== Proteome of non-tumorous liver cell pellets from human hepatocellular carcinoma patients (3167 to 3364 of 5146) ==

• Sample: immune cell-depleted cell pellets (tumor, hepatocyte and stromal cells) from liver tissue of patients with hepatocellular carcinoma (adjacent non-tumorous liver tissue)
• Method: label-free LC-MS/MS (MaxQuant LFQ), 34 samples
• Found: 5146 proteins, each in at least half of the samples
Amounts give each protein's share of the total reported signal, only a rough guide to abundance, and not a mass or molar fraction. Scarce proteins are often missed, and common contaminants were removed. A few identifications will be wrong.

• Prolyl 3-hydroxylase 1 (P3H1)  9.3 ppm, detected in 33 of 34
• Pleckstrin (PLEK)  9.3 ppm, detected in 33 of 34
• Tropomodulin-1 (TMOD1)  9.3 ppm
• AH receptor-interacting protein (AIP)  9.3 ppm, detected in 31 of 34
• Protein C-mannosyl-transferase DPY19L1 (DPY19L1)  9.3 ppm, detected in 33 of 34
• Zinc finger ZZ-type and EF-hand domain-containing protein 1 (ZZEF1)  9.3 ppm, detected in 33 of 34
• E3 ubiquitin-protein ligase RNF123 (RNF123)  9.3 ppm, detected in 33 of 34
• Treacle protein (TCOF1)  9.2 ppm
• Mitogen-activated protein kinase 9 (MAPK9)  9.2 ppm, detected in 32 of 34
• Rab11 family-interacting protein 1 (RAB11FIP1)  9.2 ppm, detected in 25 of 34
• Rab-like protein 3 (RABL3)  9.2 ppm, detected in 31 of 34
• Neuropilin-1 (NRP1)  9.2 ppm, detected in 33 of 34
• Cytosolic acyl coenzyme A thioester hydrolase (ACOT7)  9.2 ppm, detected in 31 of 34
• Actin-binding protein WASF2 (WASF2)  9.2 ppm, detected in 21 of 34
• Pyroglutamyl-peptidase 1 (PGPEP1)  9.2 ppm, detected in 31 of 34
• Retinoic acid receptor RXR-alpha (RXRA/RXRG)  9.2 ppm, detected in 29 of 34
• U4/U6 small nuclear ribonucleoprotein Prp31 (PRPF31)  9.2 ppm, detected in 30 of 34
• Interferon-inducible double-stranded RNA-dependent protein kinase activator A (PRKRA)  9.2 ppm, detected in 32 of 34
• Trafficking protein particle complex subunit 11 (TRAPPC11)  9.2 ppm, detected in 27 of 34
• Clathrin light chain B (CLTB)  9.2 ppm, detected in 26 of 34
• DNA-directed RNA polymerases I, II, and III subunit RPABC3 (POLR2H)  9.2 ppm, detected in 32 of 34
• Rho GTPase-activating protein 12 (ARHGAP12)  9.2 ppm, detected in 20 of 34
• Tumor protein D54 (TPD52L2)  9.2 ppm, detected in 33 of 34
• Cytoplasmic dynein 1 intermediate chain 2 (DYNC1I2)  9.2 ppm, detected in 31 of 34
• Small ribosomal subunit protein mS31 (MRPS31)  9.2 ppm, detected in 33 of 34
• FUN14 domain-containing protein 2 (FUNDC2)  9.2 ppm, detected in 28 of 34
• Serine/threonine-protein phosphatase 4 regulatory subunit 3A (PPP4R3A)  9.1 ppm
• Exocyst complex component 8 (EXOC8)  9.1 ppm, detected in 32 of 34
• DNA replication licensing factor MCM5 (MCM5)  9.1 ppm, detected in 27 of 34
• Growth factor receptor-bound protein 14 (GRB14)  9.1 ppm, detected in 28 of 34
• Maspardin (SPG21)  9.1 ppm, detected in 32 of 34
• Carbonic anhydrase 3 (CA3)  9.1 ppm, detected in 29 of 34
• Golgi SNAP receptor complex member 2 (GOSR2)  9.1 ppm, detected in 30 of 34
• Glia maturation factor beta (GMFB)  9 ppm, detected in 27 of 34
• Large ribosomal subunit protein bL28m (MRPL28)  9 ppm
• Ribosome biogenesis protein WDR12 (WDR12)  9 ppm, detected in 30 of 34
• Spermatogenesis-defective protein 39 homolog (VIPAS39)  9 ppm, detected in 30 of 34
• Band 4.1-like protein 1 (EPB41L1)  9 ppm, detected in 21 of 34
• Corticosteroid-binding globulin (SERPINA6)  9 ppm, detected in 31 of 34
• Lymphocyte-specific protein 1 (LSP1)  9 ppm, detected in 28 of 34
• COMM domain-containing protein 5 (COMMD5)  9 ppm, detected in 31 of 34
• Sorting nexin-4 (SNX4)  9 ppm, detected in 32 of 34
• Ferroptosis suppressor protein 1 (AIFM2)  9 ppm, detected in 33 of 34
• Sorting nexin-17 (SNX17)  9 ppm, detected in 32 of 34
• Replication protein A 32 kDa subunit (RPA2)  9 ppm, detected in 32 of 34
• Mitochondrial intermembrane space import and assembly protein 40 (CHCHD4)  9 ppm, detected in 28 of 34
• Tubulin-specific chaperone D (TBCD)  9 ppm, detected in 32 of 34
• Arf-GAP domain and FG repeat-containing protein 2 (AGFG2)  9 ppm, detected in 32 of 34
• Nidogen-2 (NID2)  9 ppm, detected in 33 of 34
• Solute carrier family 12 member 4 (SLC12A4)  9 ppm, detected in 31 of 34
• Valine--tRNA ligase, mitochondrial (VARS2)  9 ppm, detected in 33 of 34
• Phosphatidylinositol 5-phosphate 4-kinase type-2 beta (PIP4K2B)  9 ppm, detected in 31 of 34
• Phosphoserine phosphatase (PSPH)  9 ppm, detected in 32 of 34
• Structural maintenance of chromosomes flexible hinge domain-containing protein 1 (SMCHD1)  8.9 ppm, detected in 33 of 34
• Dystroglycan 1 (DAG1)  8.9 ppm, detected in 32 of 34
• Voltage-dependent calcium channel subunit alpha-2/delta-1 (CACNA2D1)  8.9 ppm, detected in 32 of 34
• Proteasome assembly chaperone 2 (PSMG2)  8.9 ppm, detected in 29 of 34
• Retinol dehydrogenase 5 (RDH5)  8.9 ppm, detected in 30 of 34
• Flavin-containing monooxygenase 2 (FMO2)  8.9 ppm, detected in 27 of 34
• Immunoglobulin kappa variable 1-33 (IGKV1-33/IGKV1D-33)  8.9 ppm, detected in 31 of 34
• AP-4 complex subunit epsilon-1 (AP4E1)  8.9 ppm, detected in 25 of 34
• Transportin-2 (TNPO2)  8.9 ppm, detected in 32 of 34
• Filamin-binding LIM protein 1 (FBLIM1)  8.8 ppm, detected in 30 of 34
• Translation initiation factor IF-2, mitochondrial (MTIF2)  8.8 ppm
• Proto-oncogene vav (VAV1)  8.8 ppm, detected in 32 of 34
• E3 ubiquitin-protein ligase RNF170 (RNF170)  8.8 ppm, detected in 33 of 34
• COX assembly mitochondrial protein 2 homolog (CMC2)  8.8 ppm, detected in 32 of 34
• Periplakin (PPL)  8.8 ppm
• Testis-expressed protein 264 (TEX264)  8.8 ppm, detected in 29 of 34
• Torsin-1B (TOR1B)  8.8 ppm
• Serine palmitoyltransferase 1 (SPTLC1)  8.8 ppm, detected in 32 of 34
• 5-aminolevulinate synthase, non-specific, mitochondrial (ALAS1)  8.8 ppm, detected in 33 of 34
• Trafficking protein particle complex subunit 4 (TRAPPC4)  8.8 ppm, detected in 28 of 34
• Dedicator of cytokinesis protein 8 (DOCK8)  8.8 ppm, detected in 32 of 34
• Histone acetyltransferase p300 (EP300)  8.8 ppm, detected in 30 of 34
• E3 ubiquitin-protein ligase TRIM21 (TRIM21)  8.7 ppm, detected in 33 of 34
• vitamin-K-epoxide reductase (warfarin-sensitive) (VKORC1L1)  8.7 ppm, detected in 30 of 34
• E3 ubiquitin-protein ligase BRE1A (RNF20)  8.7 ppm, detected in 27 of 34
• KH domain-containing RNA-binding protein QKI (QKI)  8.7 ppm, detected in 28 of 34
• CD151 antigen (CD151)  8.7 ppm, detected in 30 of 34
• Replication protein A 14 kDa subunit (RPA3)  8.7 ppm, detected in 29 of 34
• Formin-binding protein 1 (FNBP1)  8.7 ppm, detected in 32 of 34
• Ral GTPase-activating protein subunit beta (RALGAPB)  8.7 ppm, detected in 31 of 34
• Unconventional myosin-IXb (MYO9B)  8.7 ppm, detected in 33 of 34
• V-type proton ATPase subunit G 1 (ATP6V1G1)  8.7 ppm, detected in 31 of 34
• Gamma-glutamylaminecyclotransferase (GGACT)  8.7 ppm, detected in 32 of 34
• Small ribosomal subunit protein uS3m (MRPS24)  8.7 ppm, detected in 29 of 34
• Rootletin (CROCC)  8.6 ppm, detected in 31 of 34
• Integrin beta-3 (ITGB3)  8.6 ppm
• MICOS complex subunit MIC13 (MICOS13)  8.6 ppm, detected in 31 of 34
• Pescadillo homolog (PES1)  8.6 ppm, detected in 32 of 34
• Attractin (ATRN)  8.5 ppm, detected in 32 of 34
• WD repeat-containing protein 44 (WDR44)  8.5 ppm
• Guanine nucleotide-binding protein G(o) subunit alpha (GNAO1)  8.5 ppm, detected in 27 of 34
• Transmembrane protein 245 (TMEM245)  8.5 ppm, detected in 29 of 34
• Pirin (PIR)  8.5 ppm, detected in 30 of 34
• Fatty-acid amide hydrolase 1 (FAAH)  8.5 ppm, detected in 31 of 34
• UDP-N-acetylglucosamine--dolichyl-phosphate N-acetylglucosaminephosphotransferase (DPAGT1)  8.5 ppm, detected in 30 of 34
• Serine/threonine-protein kinase Nek7 (NEK7)  8.5 ppm, detected in 29 of 34
• Actin-binding LIM protein 3 (ABLIM3)  8.5 ppm, detected in 32 of 34
• Integrator complex subunit 3 (INTS3)  8.5 ppm, detected in 29 of 34
• N-myc-interactor (NMI)  8.5 ppm, detected in 30 of 34
• Syntaxin-12 (STX12)  8.5 ppm, detected in 33 of 34
• Putative peptidyl-tRNA hydrolase PTRHD1 (PTRHD1)  8.5 ppm, detected in 29 of 34
• RCC1-like G exchanging factor-like protein (RCC1L)  8.4 ppm, detected in 33 of 34
• Serine/arginine repetitive matrix protein 1 (SRRM1)  8.4 ppm, detected in 33 of 34
• Serine-protein kinase ATM (ATM)  8.4 ppm, detected in 33 of 34
• Echinoderm microtubule-associated protein-like 3 (EML3)  8.4 ppm, detected in 33 of 34
• Copper homeostasis protein cutC homolog (CUTC)  8.4 ppm, detected in 29 of 34
• Septin-8 (SEPTIN8)  8.4 ppm, detected in 32 of 34
• ATP-dependent 6-phosphofructokinase, platelet type (PFKP)  8.4 ppm, detected in 32 of 34
• Isoamyl acetate-hydrolyzing esterase 1 homolog (IAH1)  8.4 ppm, detected in 29 of 34
• Pro-interleukin-16 (IL16)  8.4 ppm
• Protein FAM185A (FAM185A)  8.4 ppm, detected in 32 of 34
• Holocytochrome c-type synthase (HCCS)  8.4 ppm, detected in 32 of 34
• Caspase-8 (CASP8)  8.4 ppm, detected in 30 of 34
• Cysteine and glycine-rich protein 2 (CSRP2)  8.4 ppm, detected in 30 of 34
• Geranylgeranyl transferase type-1 subunit beta (PGGT1B)  8.4 ppm, detected in 31 of 34
• Endophilin-B2 (SH3GLB2)  8.3 ppm, detected in 31 of 34
• Glycolipid transfer protein domain-containing protein 2 (GLTPD2)  8.3 ppm, detected in 27 of 34
• Alkylglycerol monooxygenase (AGMO)  8.3 ppm, detected in 29 of 34
• NHL repeat-containing protein 3 (NHLRC3)  8.3 ppm, detected in 28 of 34
• Integrin-linked kinase-associated serine/threonine phosphatase 2C (ILKAP)  8.3 ppm, detected in 29 of 34
• Ubiquitin-conjugating enzyme E2 Z (UBE2Z)  8.3 ppm, detected in 28 of 34
• Signal peptidase complex subunit 1 (SPCS1)  8.3 ppm, detected in 31 of 34
• Cytidine deaminase (CDA)  8.3 ppm, detected in 29 of 34
• DNA dC->dU-editing enzyme APOBEC-3F (APOBEC3F)  8.3 ppm, detected in 32 of 34
• Lipid scramblase CLPTM1L (CLPTM1L)  8.3 ppm, detected in 31 of 34
• Vacuolar protein sorting-associated protein 52 homolog (VPS52)  8.3 ppm, detected in 28 of 34
• Polycomb complex protein BMI-1 (COMMD3-BMI1)  8.3 ppm, detected in 31 of 34
• Pre-B-cell leukemia transcription factor-interacting protein 1 (PBXIP1)  8.3 ppm
• FAST kinase domain-containing protein 5, mitochondrial (FASTKD5)  8.3 ppm, detected in 32 of 34
• Acyl-coenzyme A diphosphatase NUDT19 (NUDT19)  8.3 ppm
• Casein kinase I isoform delta (CSNK1D/CSNK1E)  8.2 ppm, detected in 32 of 34
• Peptidyl-prolyl cis-trans isomerase D (PPID)  8.2 ppm, detected in 30 of 34
• Latent-transforming growth factor beta-binding protein 1 (LTBP1)  8.2 ppm
• Serine/arginine-rich splicing factor 9 (SRSF9)  8.2 ppm, detected in 33 of 34
• Intermembrane lipid transfer protein VPS13D (VPS13D)  8.2 ppm, detected in 27 of 34
• Dynein light chain 2, cytoplasmic (DYNLL2)  8.2 ppm, detected in 22 of 34
• Tyrosine-protein kinase Lyn (LYN)  8.2 ppm, detected in 32 of 34
• Large ribosomal subunit protein uL11m (MRPL11)  8.2 ppm, detected in 33 of 34
• Putative WAS protein family homolog 3 (WASH3P/WASH2P/WASHC1/…)  8.2 ppm, detected in 23 of 34
• Heat shock 70 kDa protein 12B (HSPA12B)  8.2 ppm, detected in 28 of 34
• Protein numb homolog (NUMB)  8.2 ppm, detected in 31 of 34
• Ubiquitin-like FUBI-ribosomal protein eS30 fusion protein (FAU)  8.1 ppm, detected in 23 of 34
• Protein transport protein Sec61 subunit gamma (SEC61G)  8.1 ppm, detected in 31 of 34
• Selenoprotein P (SELENOP)  8.1 ppm, detected in 29 of 34
• Testis-expressed protein 10 (TEX10)  8.1 ppm, detected in 33 of 34
• Mechanosensitive cation channel TMEM63A (TMEM63A)  8.1 ppm
• COP9 signalosome complex subunit 7a (COPS7A)  8.1 ppm, detected in 32 of 34
• Dynactin subunit 4 (DCTN4)  8.1 ppm, detected in 31 of 34
• BAG family molecular chaperone regulator 2 (BAG2)  8.1 ppm, detected in 27 of 34
• Ataxin-10 (ATXN10)  8.1 ppm, detected in 32 of 34
• Protein O-mannosyl-transferase TMTC3 (TMTC3)  8.1 ppm, detected in 32 of 34
• Small ribosomal subunit protein mS40 (MRPS18B)  8.1 ppm, detected in 31 of 34
• TRIO and F-actin-binding protein (TRIOBP)  8.1 ppm, detected in 31 of 34
• Thyroxine-binding globulin (SERPINA7)  8.1 ppm, detected in 33 of 34
• Parathymosin (PTMS)  8.1 ppm, detected in 27 of 34
• Transmembrane protein 177 (TMEM177)  8 ppm, detected in 28 of 34
• Small nuclear ribonucleoprotein E (SNRPE)  8 ppm, detected in 30 of 34
• Inhibitor of nuclear factor kappa-B kinase-interacting protein (IKBIP)  8 ppm, detected in 30 of 34
• Prostacyclin synthase (PTGIS)  8 ppm, detected in 30 of 34
• Integrin alpha-5 (ITGA5)  8 ppm, detected in 33 of 34
• Proteoglycan 3 (PRG3)  8 ppm, detected in 32 of 34
• KRR1 small subunit processome component homolog (KRR1)  8 ppm, detected in 31 of 34
• Solute carrier family 22 member 1 (SLC22A1)  8 ppm, detected in 29 of 34
• Caspase-3 (CASP3)  8 ppm, detected in 29 of 34
• ATR-interacting protein (ATRIP)  7.9 ppm, detected in 20 of 34
• Syndetin (VPS50)  7.9 ppm, detected in 30 of 34
• Long-chain fatty acid transport protein 1 (SLC27A1)  7.9 ppm, detected in 30 of 34
• Electrogenic sodium bicarbonate cotransporter 1 (SLC4A4)  7.9 ppm, detected in 24 of 34
• Sodium-coupled neutral amino acid transporter 4 (SLC38A4)  7.9 ppm, detected in 31 of 34
• Protein disulfide-isomerase TMX3 (TMX3)  7.9 ppm, detected in 31 of 34
• Large ribosomal subunit protein bL27m (MRPL27)  7.9 ppm, detected in 30 of 34
• Alpha-galactosidase A (GLA)  7.9 ppm, detected in 31 of 34
• Elongator complex protein 3 (ELP3)  7.9 ppm, detected in 33 of 34
• Tumor susceptibility gene 101 protein (TSG101)  7.9 ppm, detected in 32 of 34
• Mitochondrial calcium uniporter regulator 1 (MCUR1)  7.9 ppm, detected in 32 of 34
• Cytochrome c oxidase assembly factor 6 homolog (COA6)  7.9 ppm, detected in 27 of 34
• Coenzyme Q-binding protein COQ10 homolog B, mitochondrial (COQ10B)  7.9 ppm, detected in 31 of 34
• Ubiquitin/ISG15-conjugating enzyme E2 L6 (UBE2L6)  7.9 ppm, detected in 30 of 34
• Oxysterol-binding protein-related protein 8 (OSBPL8)  7.9 ppm, detected in 33 of 34
• Large ribosomal subunit protein mL48 (MRPL48)  7.9 ppm, detected in 32 of 34
• Vacuolar protein sorting-associated protein 18 homolog (VPS18)  7.9 ppm, detected in 33 of 34
• Proteoglycan 4 (PRG4)  7.9 ppm, detected in 30 of 34
• Alkaline phosphatase, tissue-nonspecific isozyme (ALPL)  7.9 ppm, detected in 30 of 34
• Dual specificity mitogen-activated protein kinase kinase 4 (MAP2K4)  7.8 ppm, detected in 27 of 34
• Inositol polyphosphate 5-phosphatase K (INPP5K)  7.8 ppm, detected in 32 of 34
• FYVE and coiled-coil domain-containing protein 1 (FYCO1)  7.8 ppm, detected in 31 of 34
• Monofunctional C1-tetrahydrofolate synthase, mitochondrial (MTHFD1L)  7.8 ppm, detected in 29 of 34
• Myotubularin-related protein 10 (MTMR10)  7.8 ppm, detected in 30 of 34
• Methyl-CpG-binding protein 2 (MECP2)  7.8 ppm, detected in 27 of 34
• RNA-binding protein 12B (RBM12B)  7.8 ppm, detected in 30 of 34
• Guanine nucleotide-binding protein-like 1 (GNL1)  7.8 ppm, detected in 32 of 34
• Lysophosphatidylcholine acyltransferase 2 (LPCAT2)  7.8 ppm, detected in 33 of 34
• RNA helicase aquarius (AQR)  7.8 ppm, detected in 31 of 34
• Immunoglobulin heavy constant alpha 2 (A2m marker) (IGHA2)  7.8 ppm, detected in 29 of 34
• Serine/threonine-protein phosphatase 2A 56 kDa regulatory subunit epsilon isoform (PPP2R5E)  7.8 ppm, detected in 32 of 34